**snd1.L (Staphylococcal nuclease domain-containing protein), Xenopus laevis**

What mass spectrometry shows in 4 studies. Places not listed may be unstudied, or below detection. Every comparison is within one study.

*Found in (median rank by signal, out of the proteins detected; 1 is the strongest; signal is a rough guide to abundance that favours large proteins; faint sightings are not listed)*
- oocytes | #700 of 5100 (1 study)
- D11 blastomere | #240 of 430 (1 study)
- animal cap blastomeres | #320 of 740 (1 study)

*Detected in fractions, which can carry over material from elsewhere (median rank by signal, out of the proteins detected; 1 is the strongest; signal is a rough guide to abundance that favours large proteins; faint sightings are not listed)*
- egg extract, sucrose gradient fraction | #67 of 2000 (1 study)
- D11 blastomere, aspirated subcellular portion | #320 of 1200 (1 study)

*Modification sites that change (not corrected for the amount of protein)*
- S420 phosphorylation (Q7ZY98): Gwl depletion vs control antibody, 4 h after germinal vesicle breakdown [progesterone-matured Xenopus laevis oocytes injected with HA-TRIM21 mRNA]: 6.4x lower (n=5)
- S422 phosphorylation (Q7ZY98): Gwl depletion vs control antibody, at germinal vesicle breakdown [progesterone-matured Xenopus laevis oocytes injected with HA-TRIM21 mRNA]: 9.1x lower (n=5)
- S422 phosphorylation (Q7ZY98): Gwl depletion vs control antibody, 4 h after germinal vesicle breakdown [progesterone-matured Xenopus laevis oocytes injected with HA-TRIM21 mRNA]: 41x lower (n=5)
- T423 phosphorylation (Q7ZY98): Gwl depletion vs control antibody, at germinal vesicle breakdown [progesterone-matured Xenopus laevis oocytes injected with HA-TRIM21 mRNA]: 17x lower (n=5)
- T423 phosphorylation (Q7ZY98): Gwl depletion vs control antibody, 4 h after germinal vesicle breakdown [progesterone-matured Xenopus laevis oocytes injected with HA-TRIM21 mRNA]: 59x lower (n=5)